## Bos taurus CYGB – Cytoglobin [E1BMU2]

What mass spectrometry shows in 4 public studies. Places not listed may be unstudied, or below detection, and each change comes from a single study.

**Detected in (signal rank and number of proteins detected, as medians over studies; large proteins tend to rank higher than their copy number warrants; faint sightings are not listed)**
- vitreous humor [no. 680 of 1200 (1 study)]
- kidney [no. 2100 of 5200 (1 study)]
- arcuate nucleus [no. 2400 of 4300 (1 study)]
- testis [no. 3100 of 4400 (1 study)]

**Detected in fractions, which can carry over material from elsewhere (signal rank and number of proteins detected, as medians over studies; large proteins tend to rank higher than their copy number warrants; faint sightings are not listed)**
- vitreous humor, extracellular vesicles [no. 160 of 970 (1 study)]